Atrnl1 – Attractin-like protein 1, Mus musculus

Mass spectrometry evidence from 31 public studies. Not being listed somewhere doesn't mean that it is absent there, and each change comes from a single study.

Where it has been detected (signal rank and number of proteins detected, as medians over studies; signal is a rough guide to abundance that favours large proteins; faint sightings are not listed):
* NSC-34 cells [#2300 of 6300 (1 study)]
* cortical neurons [#3400 of 6900 (3 studies, 2700 to 4700)]
* cultured hippocampal neurons [#2900 of 4400 (1 study)]
* colon epithelium (Mus musculus with Citrobacter rodentium) [#3500 of 6300 (1 study)]
* colon epithelial cells [#4000 of 7700 (1 study)]
* neural retina [#3300 of 5300 (1 study)]
* striatum [#4000 of 7700 (2 studies, 3900 to 4200)]
* cortical astrocytes [#3900 of 6500 (1 study)]
* podocytes [#4400 of 7400 (1 study)]
* brain [#4900 of 9400 (3 studies, 2700 to 5200)]
* fibroblasts [#4900 of 7900 (1 study)]
* thalamus [#5200 of 8800 (1 study)]
* primary neurons [#5500 of 9200 (1 study)]
* dorsal root ganglion [#5100 of 7900 (3 studies, 3700 to 5900)]
* ovary [#5400 of 7900 (1 study)]

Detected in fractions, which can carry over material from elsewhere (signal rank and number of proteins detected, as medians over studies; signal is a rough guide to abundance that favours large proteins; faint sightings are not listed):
* dermal microvascular endothelial cells, extracellular vesicles [#850 of 3300 (1 study)]
* cancer-associated fibroblasts, culture medium [#900 of 3400 (1 study)]

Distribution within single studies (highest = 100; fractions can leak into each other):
* fractions of 4T1 cells: motile vesicles 100, small extracellular vesicles 24, 2800 g pellet 10, blebbisomes 8, down to large extracellular vesicles 5

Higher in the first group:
* cytoplasmic fraction of bone marrow cells from INR leukemic mice co-cultured with bone marrow endothelial cells; Compound 27 Elovl1 inhibitor (5 days) vs vehicle: 1.7-fold (n=3)
* decellularized extracellular matrix of colon from mice; DSS colitis day 10 vs healthy: 2.5-fold (n=5)
* EpCAM+ colonic epithelial cells sorted from distal colon of C57BL/6 mice; wild-type C. rodentium-attached cells (6 dpi) vs uninfected: 1.7-fold (n=3)
* EpCAM+ colonic epithelial cells sorted from distal colon of C57BL/6 mice; CRM12 C. rodentium-attached cells (6 dpi) vs uninfected: 1.8-fold (n=3)
* mouse embryonic fibroblasts and early iPSC colonies during reprogramming with Yamanaka factors; CYLD-deficient vs wild-type, day 4 of reprogramming: quantified only in KO day 4 (n=3)

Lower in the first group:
* brain of C57BL/6J mice; 4 weeks vs 1 week of age: 2.1-fold (n=9)
* mouse embryonic fibroblasts and early iPSC colonies during reprogramming with Yamanaka factors; day 3 vs day 0 of reprogramming, CYLD-deficient: 2.6-fold (n=3)

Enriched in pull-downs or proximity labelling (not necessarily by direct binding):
* anti-HA lysosome immunoprecipitates from mouse Neuro-2a neuroblastoma cells; TMEM192-3xHA anti-HA LysoIP vs untagged background, cells expressing human APOE4: 17-fold (n=3)

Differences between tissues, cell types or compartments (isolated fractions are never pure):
* extracellular vesicles from mouse 4T1 breast cancer cells; MoVes vs small EVs: 4.4-fold higher (n=3)
* extracellular vesicles from mouse 4T1 breast cancer cells; MoVes vs large EVs: 18-fold higher (n=3)
* Mus musculus; cranial vs spinal motor neurons, both untreated at 0 h: 2.3-fold higher (n=2)